**Microtubule associated protein 1B (MAP1B), Bos taurus**

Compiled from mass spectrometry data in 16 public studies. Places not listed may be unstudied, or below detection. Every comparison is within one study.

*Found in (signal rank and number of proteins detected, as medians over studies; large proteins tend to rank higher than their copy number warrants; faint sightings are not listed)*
- arcuate nucleus  #16 of 4300 (1 study)
- cerebral cortex  #27 of 1200 (1 study)
- testis  #96 of 4400 (1 study)
- anterior pituitary  #140 of 3800 (1 study)
- 4-6 cell embryo  #150 of 1600 (1 study)
- 8-12 cell embryo  #300 of 1600 (1 study)
- oocytes  #270 of 840 (1 study)
- granulosa cells  #810 of 4100 (1 study)
- corpus luteum  #520 of 1700 (1 study)
- MDBK cells  #810 of 3100 (1 study)
- MDBK cells (Bos taurus with Caprine alphaherpesvirus 1)  #870 of 3100 (1 study)
- embryo  #700 of 1700 (1 study)
- vitreous humor  #670 of 1200 (1 study)
- cumulus cells  #1100 of 2100 (1 study)
- submandibular gland  #1900 of 3100 (1 study)
- myoblasts  #2300 of 4800 (1 study)

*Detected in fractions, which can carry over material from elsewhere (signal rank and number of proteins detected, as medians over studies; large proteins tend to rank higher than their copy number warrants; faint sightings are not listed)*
- ovarian cortex, decellularized extracellular matrix  #220 of 1900 (1 study)
- ovarian medulla, decellularized extracellular matrix  #260 of 2200 (1 study)
- rod outer segments, membranes  #300 of 2900 (1 study)
- oviduct, decellularized extracellular matrix  #390 of 2500 (1 study)
- endometrium, decellularized extracellular matrix  #570 of 1900 (1 study)

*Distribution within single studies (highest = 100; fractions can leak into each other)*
- ovarian cortex decellularized extracellular matrix 100, ovarian medulla decellularized extracellular matrix 81, oviduct decellularized extracellular matrix 41, endometrium decellularized extracellular matrix 25

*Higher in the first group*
- primary bovine myoblast lines derived from skeletal muscle and expanded in culture | conventional differentiation medium vs undifferentiated myoblasts in myoblast medium | 2x (n=2)

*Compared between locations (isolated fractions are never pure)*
- Bos taurus decellularized extracellular matrix | endometrium vs oviduct | 1.7x lower (n=10)